OPG074 (Protein OPG074), Vaccinia virus [Q80HX1]

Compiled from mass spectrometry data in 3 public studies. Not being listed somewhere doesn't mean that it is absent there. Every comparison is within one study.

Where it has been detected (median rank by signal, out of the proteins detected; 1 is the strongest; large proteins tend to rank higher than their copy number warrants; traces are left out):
  HFFF-TERT fibroblasts (Homo sapiens with Vaccinia virus) | rank 2400 of 8100 (1 study)

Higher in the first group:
  human HFFF-TERT fibroblasts | vaccinia virus 4 h vs 18 h mock | 4.2-fold (n=3)
  human HFFF-TERT fibroblasts | vaccinia virus 6 h vs 18 h mock | 6.6-fold (n=3)
  human HFFF-TERT fibroblasts | vaccinia virus 8 h vs 18 h mock | 7.3-fold (n=3)
  human HFFF-TERT fibroblasts | vaccinia virus 12 h vs 18 h mock | 6.9-fold (n=3); this study has 3 more such comparisons
  human HFFF-TERT fibroblasts, cell-surface glycoprotein enrichment | vaccinia virus infection (18 h) vs mock | 5.7-fold (n=2)
  human PANC-1 pancreatic carcinoma cells | vvDD-IL15 vaccinia virus infection vs mock | 4.5-fold (n=4)
  human PANC-1 pancreatic carcinoma cells | vvDD-IL2 vaccinia virus infection vs mock | 4.4-fold (n=4)

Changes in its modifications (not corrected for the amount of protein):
  S338 phosphorylation (Q80HX1): human PANC-1 pancreatic carcinoma cells | vvDD-IL2 vaccinia virus infection vs mock | 3.2-fold higher (n=4)
  S350 phosphorylation (Q80HX1): human PANC-1 pancreatic carcinoma cells | vvDD-IL2 vaccinia virus infection vs mock | 1.5-fold higher (n=4)
  S417 phosphorylation (Q80HX1): human PANC-1 pancreatic carcinoma cells | vvDD-IL2 vaccinia virus infection vs mock | 2.5-fold higher (n=4)
  T342 phosphorylation (Q80HX1): human PANC-1 pancreatic carcinoma cells | vvDD-IL2 vaccinia virus infection vs mock | 2.6-fold higher (n=4)
  T415 phosphorylation (Q80HX1): human PANC-1 pancreatic carcinoma cells | vvDD-IL2 vaccinia virus infection vs mock | 6.2-fold higher (n=4)